## Phosphosite changes in mouse pancreatic islets after 30 minutes of acetylcholine

Isolated mouse islets were exposed to acetylcholine for 30 minutes in vitro and compared with untreated islets handled the same way. Acetylcholine released from parasympathetic nerves binds muscarinic receptors on islet endocrine cells, raising intracellular calcium and amplifying insulin secretion. Phosphopeptides were enriched on titanium dioxide after tandem mass tag labelling.

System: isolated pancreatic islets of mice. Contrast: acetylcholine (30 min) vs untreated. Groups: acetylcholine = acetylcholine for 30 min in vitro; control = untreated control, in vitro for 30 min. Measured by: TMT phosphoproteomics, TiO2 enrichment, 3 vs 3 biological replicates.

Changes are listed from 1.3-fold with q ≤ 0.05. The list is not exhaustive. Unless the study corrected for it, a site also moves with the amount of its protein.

Of 11405 phosphorylation sites tested, 13 were higher and 1 lower in “acetylcholine” than in “control”.

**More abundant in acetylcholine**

| gene name | residue | accession | fold |
| --- | --- | --- | --- |
| Cadps | S259 | Q80TJ1 | 3.3-fold |
| Rpl4 | T412 | Q9D8E6 | 3.1-fold |
| Rpl4 | T411 | Q9D8E6 | 3.1-fold |
| Eloa | S424 | Q8CB77 | 3-fold |
| Eloa | T425 | Q8CB77 | 2.7-fold |
| Bod1l | S1011 | E9Q6J5 | 2.7-fold |
| Sfr1 | S139 | Q8BP27 | 2.6-fold |
| Nelfe | S37 | P19426 | 2.5-fold |
| Nelfe | S36 | P19426 | 2.2-fold |
| Znf687 | S1118 | Q9D2D7 | 2.2-fold |
| Rpl19 | T187 | P84099 | 1.9-fold |
| Pbrm1 | S948 | Q8BSQ9 | 1.7-fold |
| Hmga1 | S9 | P17095 | 1.7-fold |

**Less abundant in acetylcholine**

| symbol | site | accession | fold |
| --- | --- | --- | --- |
| Arfgap3 | S231 | Q9D8S3 | 1.8-fold |

The most increased site is Cadps S259; Cadps (CAPS1) primes dense-core vesicles for calcium-triggered exocytosis. Several other gains fall on nuclear transcription elongation factors (Eloa, Nelfe) and on ribosomal proteins uL4 and eL19. Few sites pass the strict significance test.